Title: Saccharomyces cerevisiae ATR1, Aminotriazole resistance protein

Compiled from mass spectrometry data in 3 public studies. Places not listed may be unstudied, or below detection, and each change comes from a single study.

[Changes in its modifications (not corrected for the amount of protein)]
S12 phosphorylation (P13090): nitrogen starvation vs exponential growth, wild type, in Saccharomyces cerevisiae wild-type cells grown in synthetic dextrose complete medium: 1.5× higher (n=6)
S5 phosphorylation (P13090): heat shock vs exponential growth, both untreated, in Saccharomyces cerevisiae cells grown in SD medium: 2× lower (n=3)
S5 phosphorylation (P13090): starvation vs exponential growth, in Saccharomyces cerevisiae BY4741 cells: quantified only in Exponential (n=2)
T20 phosphorylation (P13090): nitrogen starvation vs exponential growth, wild type, in Saccharomyces cerevisiae wild-type cells grown in synthetic dextrose complete medium: 1.9× lower (n=6)